== Cecal anionic metabolites of 14-strain gnotobiotic versus germ-free mice on a fiber-rich diet ==

Germ-free BALB/c mice were either colonized with a defined consortium of 14 human gut bacterial strains or kept germ-free, and both groups were fed a fiber-rich diet for 40 days. Charged metabolites in the cecal contents were measured by capillary electrophoresis–mass spectrometry in negative ionization mode.

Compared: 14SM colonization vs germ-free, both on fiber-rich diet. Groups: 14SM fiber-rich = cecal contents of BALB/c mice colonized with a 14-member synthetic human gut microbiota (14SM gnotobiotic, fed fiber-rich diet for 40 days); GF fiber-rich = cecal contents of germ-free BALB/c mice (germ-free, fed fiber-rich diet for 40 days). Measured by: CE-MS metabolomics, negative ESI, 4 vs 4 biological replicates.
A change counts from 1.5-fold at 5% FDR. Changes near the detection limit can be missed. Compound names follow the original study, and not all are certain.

Of 46 compounds compared, 24 were higher and 6 lower in “14SM fiber-rich” than in “GF fiber-rich”.

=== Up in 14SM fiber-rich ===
Succinic acid: 1300x, 4/4 agree; Propionic acid: 47x, 4/4 agree; Glutaric acid: 15x, 4/4 agree; N-Acetylglutamic acid: 15x, 4/4 agree; Malic acid: 10x, 4/4 agree; 2-Hydroxyglutaric acid: 7x, 4/4 agree; UDP-N-acetylglucosamine: 6.3x, 4/4 agree; 3-Hydroxybutyric acid: 5.1x, 4/4 agree; N-Formylmethionine: 4.9x, 4/4 agree; Glycerol 3-phosphate: 4.8x, 4/4 agree; Pantothenic acid: 4.2x, 4/4 agree; Indolelactic acid: 3.8x, 4/4 agree; Fumaric acid: 3.8x, 4/4 agree; AMP: 3.4x, 4/4 agree; N-Acetylleucine: 3.2x, 4/4 agree; UMP: 3.2x, 4/4 agree; 4-Pyridoxic acid: 3.2x, 4/4 agree; Citraconic acid: 3x, 4/4 agree; Malonic acid: 2.8x, 4/4 agree; CMP: 2.7x, 4/4 agree; N-Acetylglucosamine 1-phosphate: 2.2x, 4/4 agree; ADP: 2.1x, 3/3 agree; Threonic acid: 2x, 4/4 agree.
Methyl sulfate: 1.8x, 4/4 agree.

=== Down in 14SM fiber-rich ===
S-Sulfocysteine: 41x, 2/2 agree; Glucuronic acid: 18x, 4/4 agree; Isethionic acid: 17x, 3/3 agree; Gluconic acid: 10x, 4/4 agree; N-Acetylneuraminic acid: 5x, 4/4 agree.

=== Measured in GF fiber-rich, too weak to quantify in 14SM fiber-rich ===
Quinic acid: 4/4 replicates.

Succinate and propionate, products of bacterial fiber fermentation, are the largest increases with colonization. Folds this large come from near-undetectable germ-free levels and are imprecise. Host- and diet-derived substrates such as glucuronic acid, gluconic acid, N-acetylneuraminic acid and isethionate drop in colonized mice, consistent with their consumption by the bacteria.